Title: Hddc3 Guanosine-3',5'-bis(diphosphate) 3'-pyrophosphohydrolase MESH1 in Mus musculus [Q9D114]

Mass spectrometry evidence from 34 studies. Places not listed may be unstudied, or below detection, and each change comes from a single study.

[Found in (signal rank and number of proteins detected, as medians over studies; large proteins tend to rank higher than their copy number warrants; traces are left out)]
- rectus femoris muscle: no. 1100 of 2700 (1 study)
- ventral tegmental area: no. 1100 of 1700 (1 study)
- neural progenitor cells: no. 2200 of 6300 (1 study)
- heart infarct border zone: no. 1700 of 2900 (1 study)
- lung tumor: no. 2300 of 4400 (1 study)
- NCU10K cells: no. 2100 of 3600 (1 study)
- cerebral cortex: no. 2900 of 6300 (3 studies, 2800 to 5400)
- epididymal white adipose tissue: no. 2500 of 4400 (1 study)
- neocortex: no. 2700 of 5100 (1 study)
- brain: no. 3200 of 6400 (6 studies, 850 to 6800)
- cerebellum: no. 3500 of 6600 (3 studies, 1700 to 4100)
- retina: no. 3700 of 6800 (2 studies, 2000 to 5400)
- neuroblastoma tumor: no. 4100 of 8200 (2 studies, 1800 to 6400)
- hippocampus: no. 3900 of 5700 (4 studies, 680 to 4700)
- striatum: no. 4600 of 7700 (2 studies, 4300 to 4900)
- kidney glomerulus: no. 5300 of 8800 (1 study)
- mammary xenograft tumor (Homo sapiens with Mus musculus): no. 5600 of 8300 (1 study)

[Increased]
- Zbed6 knockout vs wild type [C2C12 mouse myoblast cells]: 2×
- PolgA mtDNA mutator vs wild type, both with voluntary wheel running [striatum of 30-week-old male mice]: 4.1× (n=4)

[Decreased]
- 8 weeks high-fat diet vs 8 weeks regular chow [epididymal visceral white adipose tissue of mice]: 12× (n=5)
- 4 weeks high-fat diet then 4 weeks chow vs 8 weeks regular chow [epididymal visceral white adipose tissue of mice]: 3.7× (n=5)
- heat stress vs control [mouse RAW264.7 macrophage cells]: 1.5× (n=3)